Arabidopsis thaliana AIG2LC (AIG2-like protein C)

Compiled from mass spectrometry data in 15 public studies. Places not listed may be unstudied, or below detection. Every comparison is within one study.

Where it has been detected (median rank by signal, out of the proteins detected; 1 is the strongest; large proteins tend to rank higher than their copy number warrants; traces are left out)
seedling | no. 2200 of 5800 (5 studies, 1000 to 3400)
leaf epidermis (Arabidopsis thaliana with Fusarium graminearum) | no. 1700 of 3600 (1 study)
leaf epidermis | no. 2400 of 3700 (1 study)
root | no. 3300 of 7100 (4 studies, 2300 to 3700)
shoot | no. 3300 of 5300 (2 studies, 2600 to 4000)

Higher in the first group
lhy cca1 mutant vs wild type, both at 60 min twilight — rosettes of Arabidopsis thaliana Col-0 plants grown in 12 h light/12 h dark — quantified only in mutant 60 min (n=4)
Cvi-0 vs Col-0, imbibed seeds, monosomal fraction — seeds of Arabidopsis thaliana accession Cvi-0 vs seeds of Arabidopsis thaliana accession Col-0 — 2.8× (n=3)
72 h white light vs 0 h (etiolated) — whole seedlings of Arabidopsis thaliana Col-0 grown 3 days in the dark — 2.9× (n=3)
96 h white light vs 0 h (etiolated) — whole seedlings of Arabidopsis thaliana Col-0 grown 3 days in the dark — 3.1× (n=3)
var1-1 mutant vs wild type, under cold stress at 12 °C — whole Arabidopsis thaliana plants — 2.3× (n=3)
nitrogen starvation vs control with nitrogen — Arabidopsis thaliana Col-0 plants — 1.5× (n=4)
nitrogen starvation vs control with nitrogen, in atg5 knockout — Arabidopsis thaliana plants — 1.7× (n=4)
nitrogen starvation vs control with nitrogen, in atg7 knockout — Arabidopsis thaliana plants — 2.2× (n=4)

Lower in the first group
carbon starvation vs control with carbon — Arabidopsis thaliana Col-0 plants — 6.9× (n=4)
carbon starvation vs control with carbon, in atg5 knockout — Arabidopsis thaliana plants — 1.7× (n=4)